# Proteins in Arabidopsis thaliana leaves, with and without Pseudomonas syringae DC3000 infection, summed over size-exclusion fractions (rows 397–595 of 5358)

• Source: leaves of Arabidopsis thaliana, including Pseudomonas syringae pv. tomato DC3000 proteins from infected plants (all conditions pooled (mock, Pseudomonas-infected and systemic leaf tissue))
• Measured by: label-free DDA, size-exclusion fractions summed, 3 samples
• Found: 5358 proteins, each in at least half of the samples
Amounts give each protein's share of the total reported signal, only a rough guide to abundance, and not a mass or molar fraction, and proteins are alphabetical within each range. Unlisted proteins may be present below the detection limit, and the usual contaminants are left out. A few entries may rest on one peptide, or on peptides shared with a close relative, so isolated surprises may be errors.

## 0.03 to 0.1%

| symbol | description |
| --- | --- |
| ACC1 | Acetyl-CoA carboxylase 1 |
| ACO2 | Aconitate hydratase 2, mitochondrial |
| ACO4 | 1-aminocyclopropane-1-carboxylate oxidase 4 |
| ACX1 | Peroxisomal acyl-coenzyme A oxidase 1 |
| AER | NADPH-dependent oxidoreductase 2-alkenal reductase |
| AIM1 | Peroxisomal fatty acid beta-oxidation multifunctional protein AIM1 |
| AIP1-2 | Actin-interacting protein 1-2 |
| AIR12 | Auxin-induced in root cultures protein 12 |
| ALDH12A1 | Delta-1-pyrroline-5-carboxylate dehydrogenase 12A1, mitochondrial |
| ALDH5F1 | Succinate-semialdehyde dehydrogenase, mitochondrial |
| ALDH7B4 | Aldehyde dehydrogenase family 7 member B4 |
| APT1 | Adenine phosphoribosyltransferase 1, chloroplastic |
| ASN1 | Asparagine synthetase [glutamine-hydrolyzing] 1 |
| At1g23130 | At1g23130/T26J12_10 |
| At1g74260 | Probable phosphoribosylformylglycinamidine synthase, chloroplastic/mitochondrial |
| At1g75280 | Isoflavone reductase homolog P3 |
| At1g78850 | EP1-like glycoprotein 3 |
| At2g18110 | Elongation factor 1-delta 2 |
| At2g19940 | Probable N-acetyl-gamma-glutamyl-phosphate reductase, chloroplastic |
| At2g35040 | AICARFT/IMPCHase bienzyme family protein |
| At2g45990 | AT2G45990 protein |
| At3g05900 | Neurofilament protein-like protein |
| At3g08740 | Elongation factor P (EF-P) family protein |
| At3g11710 | Lysine--tRNA ligase, cytoplasmic |
| At3g13860 | Chaperonin CPN60-like 2, mitochondrial |
| At3g20820 | Leucine-rich repeat (LRR) family protein |
| At3g28300 | UPF0496 protein At3g28300 |
| At3g63540 | Thylakoid lumenal 19 kDa protein, chloroplastic |
| At4g25900 | glucose-6-phosphate 1-epimerase |
| At4g39970 | Haloacid dehalogenase-like hydrolase domain-containing protein At4g39970 |
| At5g08300 | Succinate--CoA ligase [ADP-forming] subunit alpha-1, mitochondrial |
| At5g10920 | Argininosuccinate lyase, chloroplastic |
| At5g11420 | BIIDXI-like protein At5g11420 |
| At5g18380 | Ribosomal protein S5 domain 2-like superfamily protein |
| At5g26710 | Glutamate--tRNA ligase, cytoplasmic |
| BFRUCT4 | Acid beta-fructofuranosidase 4, vacuolar |
| BXL1 | Beta-D-xylosidase 1 |
| CAC3 | Acetyl-coenzyme A carboxylase carboxyl transferase subunit alpha, chloroplastic |
| CAP1 | Cyclase-associated protein 1 |
| CCT3 | T-complex protein 1 subunit gamma |
| CCT6A | T-complex protein 1 subunit zeta 1 |
| CCT7 | T-complex protein 1 subunit eta |
| CCT8 | T-complex protein 1 subunit theta |
| CHC2 | Clathrin heavy chain 2 |
| CINV1 | Alkaline/neutral invertase CINV1 |
| clpP1 | Chloroplastic ATP-dependent Clp protease proteolytic subunit 1 |
| CP31B | RNA-binding protein CP31B, chloroplastic |
| CPN10-2 | 10 kDa chaperonin 2, chloroplastic |
| CPN60B2 | Chaperonin 60 subunit beta 2, chloroplastic |
| CSD1 | Superoxide dismutase [Cu-Zn] 1 |
| CSY4 | Citrate synthase 4, mitochondrial |
| CYP37 | Peptidyl-prolyl cis-trans isomerase CYP37, chloroplastic |
| CYS1 | Cysteine proteinase inhibitor 1 |
| DHAD | Dihydroxy-acid dehydratase, chloroplastic |
| DHS2 | Phospho-2-dehydro-3-deoxyheptonate aldolase 2, chloroplastic |
| E1 ALPHA | Pyruvate dehydrogenase E1 component subunit alpha-1, mitochondrial |
| EBP1 | ERBB-3 BINDING PROTEIN 1 |
| EMB1027 | arginine--tRNA ligase |
| EMB1144 | Chorismate synthase, chloroplastic |
| EMB3147 | EMBRYO DEFECTIVE 3147 |
| FFC | Signal recognition particle subunit SRP54, chloroplastic |
| FLA8 | Fasciclin-like arabinogalactan protein 8 |
| FOLD2 | Bifunctional protein FolD 2 |
| GDH1 | Glutamate dehydrogenase 1 |
| GDI1 | Guanosine nucleotide diphosphate dissociation inhibitor 1 |
| GDPDL1 | Glycerophosphodiester phosphodiesterase GDPDL1 |
| GLN1-3 | Glutamine synthetase cytosolic isozyme 1-3 |
| GLYR1 | Glyoxylate/succinic semialdehyde reductase 1 |
| GRF4 | 14-3-3-like protein GF14 phi |
| GRF5 | 14-3-3-like protein GF14 upsilon |
| GRF8 | 14-3-3-like protein G-BOX factor 14 kappa |
| GSA2 | Glutamate-1-semialdehyde 2,1-aminomutase 2, chloroplastic |
| GSL-OH | Probable 2-oxoacid dependent dioxygenase |
| GSTU5 | Glutathione S-transferase U5 |
| HOL1 | Thiocyanate methyltransferase 1 |
| HPR2 | Glyoxylate/hydroxypyruvate reductase A HPR2 |
| IIL1 | 3-isopropylmalate dehydratase large subunit, chloroplastic |
| JAL35 | Jacalin-related lectin 35 |
| KIN14A | Kinesin-like protein KIN-14A |
| LAP2 | Leucine aminopeptidase 2, chloroplastic |
| LEC | Lectin-like protein LEC |
| LYSA2 | Diaminopimelate decarboxylase 2, chloroplastic |
| MAH20.13 | Pyruvate kinase |
| MCCA | Methylcrotonoyl-CoA carboxylase subunit alpha, mitochondrial |
| MDAR2 | Monodehydroascorbate reductase 2 |
| MLP423 | MLP-like protein 423 |
| MLP43 | MLP-like protein 43 |
| MQD19.19 | Aluminum induced protein with YGL and LRDR motifs |
| MTHFR2 | Methylenetetrahydrofolate reductase (NADH) 2 |
| NAD-ME2 | NAD-dependent malic enzyme 2, mitochondrial |
| NMT2 | Phosphoethanolamine N-methyltransferase 2 |
| P5CSA | Delta-1-pyrroline-5-carboxylate synthase A |
| PAP26 | Bifunctional purple acid phosphatase 26 |
| PBB2 | Proteasome subunit beta type-7-B |
| PBD1 | Proteasome subunit beta type-2-A |
| PDH-E1 BETA | Pyruvate dehydrogenase E1 component subunit beta-2, chloroplastic |
| PDIL1-1 | Protein disulfide isomerase-like 1-1 |
| PDIL2-1 | Protein disulfide-isomerase like 2-1 |
| PFK1 | ATP-dependent 6-phosphofructokinase 1 |
| PGD2 | 6-phosphogluconate dehydrogenase, decarboxylating 2 |
| PGM2 | Probable 2,3-bisphosphoglycerate-independent phosphoglycerate mutase 2 |
| PGMP | Phosphoglucomutase, chloroplastic |
| PKP1 | Plastidial pyruvate kinase 1, chloroplastic |
| PME18 | Pectinesterase/pectinesterase inhibitor 18 |
| PPC3-1.2 | Probable protein phosphatase 2C 20 |
| PRF1 | Profilin-1 |
| PRXIIB | Peroxiredoxin-2B |
| PSBO2 | Oxygen-evolving enhancer protein 1-2, chloroplastic |
| RPL13B | Large ribosomal subunit protein eL13z |
| RPL5A | Large ribosomal subunit protein uL18z |
| RPN11 | 26S proteasome non-ATPase regulatory subunit 14 homolog |
| RPN3A | 26S proteasome non-ATPase regulatory subunit 3 homolog A |
| RPN5A | 26S proteasome non-ATPase regulatory subunit 12 homolog A |
| RPS14B | Small ribosomal subunit protein uS11y |
| RPS17D | Small ribosomal subunit protein eS17w |
| RPS19A | Small ribosomal subunit protein eS19z |
| RPS3AB | Small ribosomal subunit protein eS1y |
| RPS5A | Small ribosomal subunit protein uS7z |
| SAL1 | 3'(2'),5'-bisphosphate nucleotidase 1 |
| SBE2.2 | 1,4-alpha-glucan-branching enzyme 2-2, chloroplastic/amyloplastic |
| SBP2 | Selenium-binding protein 2 |
| SEC31B | Protein transport protein SEC31 homolog B |
| SECA1 | Protein translocase subunit SECA1, chloroplastic |
| SHD | Endoplasmin homolog |
| SOX | Sulfite oxidase |
| SYNC1 | Asparagine--tRNA ligase, cytoplasmic 1 |
| TGG3 | Putative myrosinase 3 |
| THI1 | Thiamine thiazole synthase, chloroplastic |
| THRRS | Threonine--tRNA ligase, mitochondrial 1 |
| TRA2 | Aldolase-type TIM barrel family protein |
| TSA1 | TSK-associating protein 1 |
| TSN1 | Ribonuclease TUDOR 1 |
| TUBB4 | Tubulin beta-4 chain |
| TWN2 | Valine--tRNA ligase, mitochondrial 1 |
| UBP12 | Ubiquitin C-terminal hydrolase 12 |
| UP3 | Stress-response A/B barrel domain-containing protein UP3 |
| VCS | Enhancer of mRNA-decapping protein 4 |
| VLN2 | Villin-2 |
| XI-I | Myosin |
| XTH24 | Xyloglucan endotransglucosylase/hydrolase protein 24 |

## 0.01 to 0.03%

| symbol | name | organism |
| --- | --- | --- |
| ALDH10A8 | Aminoaldehyde dehydrogenase ALDH10A8, chloroplastic | Arabidopsis thaliana |
| At1g12230 | transaldolase | Arabidopsis thaliana |
| At1g18070 | Eukaryotic peptide chain release factor GTP-binding subunit | Arabidopsis thaliana |
| At1g21680 | DPP6 N-terminal domain-like protein | Arabidopsis thaliana |
| At1g78830 | EP1-like glycoprotein 2 | Arabidopsis thaliana |
| At2g21250 | NAD(P)-linked oxidoreductase superfamily protein | Arabidopsis thaliana |
| At2g21390 | Coatomer subunit alpha-2 | Arabidopsis thaliana |
| At3g11930 | Adenine nucleotide alpha hydrolases-like superfamily protein | Arabidopsis thaliana |
| At4g13360 | 3-hydroxyisobutyryl-CoA hydrolase-like protein 3, mitochondrial | Arabidopsis thaliana |
| At4g17560 | Large ribosomal subunit protein bL19cz | Arabidopsis thaliana |
| At4g31480 | Coatomer subunit beta-1 | Arabidopsis thaliana |
| At4g39200 | 40S ribosomal protein S25 | Arabidopsis thaliana |
| At5g27470 | Serine--tRNA ligase, cytoplasmic | Arabidopsis thaliana |
| At5g35170 | Adenylate kinase 5, chloroplastic | Arabidopsis thaliana |
| At5g53850 | Probable bifunctional methylthioribulose-1-phosphate dehydratase/enolase-phosphatase E1 | Arabidopsis thaliana |
| At5g59910 | Histone H2B.11 | Arabidopsis thaliana |
| At5g66420 | AT5G66420 protein | Arabidopsis thaliana |
| AXS2 | UDP-D-apiose/UDP-D-xylose synthase 2 | Arabidopsis thaliana |
| CAC1 | Biotin carboxyl carrier protein of acetyl-CoA carboxylase | Arabidopsis thaliana |
| CLPP6 | ATP-dependent Clp protease proteolytic subunit 6, chloroplastic | Arabidopsis thaliana |
| CLPT1 | ATP-dependent Clp protease ATP-binding subunit CLPT1, chloroplastic | Arabidopsis thaliana |
| CYN | Cyanate hydratase | Arabidopsis thaliana |
| EDD1 | Glycine--tRNA ligase, chloroplastic/mitochondrial 2 | Arabidopsis thaliana |
| EMB86 | Alanine--tRNA ligase, chloroplastic/mitochondrial | Arabidopsis thaliana |
| FLA2 | Fasciclin-like arabinogalactan protein 2 | Arabidopsis thaliana |
| GYRA | DNA gyrase subunit A, chloroplastic/mitochondrial | Arabidopsis thaliana |
| HSP70-10 | Heat shock 70 kDa protein 10, mitochondrial | Arabidopsis thaliana |
| ISPG | 4-hydroxy-3-methylbut-2-en-1-yl diphosphate synthase (ferredoxin), chloroplastic | Arabidopsis thaliana |
| KAB1 | Probable voltage-gated potassium channel subunit beta | Arabidopsis thaliana |
| KJC1 | ADP-glucose pyrophosphorylase family protein | Arabidopsis thaliana |
| NSP1 | Thiohydroximate-O-sulfate sulfur/sulfate-lyase (nitrile-forming) NSP1 | Arabidopsis thaliana |
| NTF2B | Nuclear transport factor 2B | Arabidopsis thaliana |
| OPR3 | 12-oxophytodienoate reductase 3 | Arabidopsis thaliana |
| OVA6 | Proline--tRNA ligase, chloroplastic/mitochondrial | Arabidopsis thaliana |
| PPC1 | Phosphoenolpyruvate carboxylase 1 | Arabidopsis thaliana |
| PR2 | glucan endo-1,3-beta-D-glucosidase | Arabidopsis thaliana |
| PRORS-CYT | proline--tRNA ligase | Arabidopsis thaliana |
| PRXIIF | Peroxiredoxin-2F, mitochondrial | Arabidopsis thaliana |
| PSAT1 | Phosphoserine aminotransferase 1, chloroplastic | Arabidopsis thaliana |
| PSPTO_5175 | DUF3455 domain-containing protein | Pseudomonas syringae |
| PYRE-F | Uridine 5'-monophosphate synthase | Arabidopsis thaliana |
| RD29A | Low-temperature-induced 78 kDa protein | Arabidopsis thaliana |
| rpl32 | Large ribosomal subunit protein bL32c | Arabidopsis thaliana |
| RPN6 | 26S proteasome non-ATPase regulatory subunit 11 homolog | Arabidopsis thaliana |
| RPN8A | 26S proteasome non-ATPase regulatory subunit 7 homolog A | Arabidopsis thaliana |
| rps14 | Small ribosomal subunit protein uS14c | Arabidopsis thaliana |
| RPS15 | Cytosolic ribosomal protein S15 | Arabidopsis thaliana |
| RPS15AA | Small ribosomal subunit protein uS8z/uS8w | Arabidopsis thaliana |
| RPS23B | Small ribosomal subunit protein uS12y | Arabidopsis thaliana |
| RPS24B | Small ribosomal subunit protein eS24y | Arabidopsis thaliana |
| SAM1 | S-adenosylmethionine synthase 1 | Arabidopsis thaliana |
| SS1 | Starch synthase 1, chloroplastic/amyloplastic | Arabidopsis thaliana |
| STR1 | Thiosulfate/3-mercaptopyruvate sulfurtransferase 1, mitochondrial | Arabidopsis thaliana |
| STR16 | Thiosulfate sulfurtransferase 16, chloroplastic | Arabidopsis thaliana |
| SUR1 | S-alkyl-thiohydroximate lyase SUR1 | Arabidopsis thaliana |
| TPL | Protein TOPLESS | Arabidopsis thaliana |
| TSB1 | Tryptophan synthase beta chain 1, chloroplastic | Arabidopsis thaliana |
| UEV1D | Ubiquitin-conjugating enzyme E2 variant 1D | Arabidopsis thaliana |
| VLN3 | Villin-3 | Arabidopsis thaliana |